# Staphylococcus aureus guaB, Inosine-5'-monophosphate dehydrogenase

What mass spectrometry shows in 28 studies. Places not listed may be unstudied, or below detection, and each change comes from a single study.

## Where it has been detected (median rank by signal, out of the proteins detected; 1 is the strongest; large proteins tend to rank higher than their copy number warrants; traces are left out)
cultured cells [rank 54 of 1300 (22 studies, middle half 28 to 110)]

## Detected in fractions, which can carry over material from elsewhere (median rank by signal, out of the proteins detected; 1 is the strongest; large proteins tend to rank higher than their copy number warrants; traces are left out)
cultured cells, cytoplasm [rank 9 of 730 (1 study)]
cultured cells, insoluble fraction [rank 24 of 600 (1 study)]
cultured cells, culture medium [rank 84 of 590 (3 studies, 67 to 88)]
cultured cells, cell surface [rank 120 of 750 (1 study)]

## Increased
nanopillar surface NW-850-5 vs smooth titanium control surface [Staphylococcus aureus Newman cells recovered from titanium discs after 24 h]: 1.7-fold (n=3)
500 µM 2,2-dipyridyl (6 h) vs untreated [Staphylococcus aureus USA300 LAC wild-type cells grown in TSB]: 1.5-fold (n=3)
cefazolin (16 µg/mL) vs untreated [Staphylococcus aureus USA300 JE2 cultures in BHI broth]: 1.6-fold (n=3)

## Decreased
monensin-resistant mutant 1 vs susceptible parent strain [Staphylococcus aureus USA300 JE2 strains grown in Mueller-Hinton broth]: 1.6-fold (n=2)
monensin-resistant mutant 2 vs susceptible parent strain [Staphylococcus aureus USA300 JE2 strains grown in Mueller-Hinton broth]: 1.8-fold (n=2)
monensin-resistant mutant 3 vs susceptible parent strain [Staphylococcus aureus USA300 JE2 strains grown in Mueller-Hinton broth]: 2.5-fold (n=2)
monensin-resistant mutant 4 vs susceptible parent strain [Staphylococcus aureus USA300 JE2 strains grown in Mueller-Hinton broth]: 1.7-fold (n=2)
16 h vs 3 h of growth [cells of Staphylococcus aureus USA300 LAC grown in TSB]: 1.5-fold (n=4)
16 h vs 3 h of growth [secreted proteins from Staphylococcus aureus USA300 LAC cultures grown in TSB]: 2.3-fold (n=4)

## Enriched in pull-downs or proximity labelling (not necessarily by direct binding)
probe Cl-PM-P1 1 µM vs DMSO [probe-labelled Staphylococcus aureus USA300 cells, avidin pull-down]: 3.3-fold (n=4)
probe Cl-PM-P1 10 µM vs DMSO [probe-labelled Staphylococcus aureus USA300 cells, avidin pull-down]: 17-fold (n=4)
PL10 probe enrichment vs DMSO [probe-labelled proteins enriched from live Staphylococcus aureus USA300 TnpdxS cells]: 4.4-fold (n=3)

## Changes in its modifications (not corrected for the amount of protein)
S121 phosphorylation (Q2G0Y7): acidic pH 5.5 vs pH 7.4, wild type [Staphylococcus aureus NCTC 8325 cells]: 1.9-fold higher (n=4)
T308 phosphorylation (Q2G0Y7): stp deletion vs wild type [Staphylococcus aureus cultures exposed to acidic DMEM]: 3.6-fold higher (n=4)
T309 phosphorylation (Q2G0Y7): stp deletion vs wild type [Staphylococcus aureus cultures exposed to acidic DMEM]: 1.9-fold higher (n=4)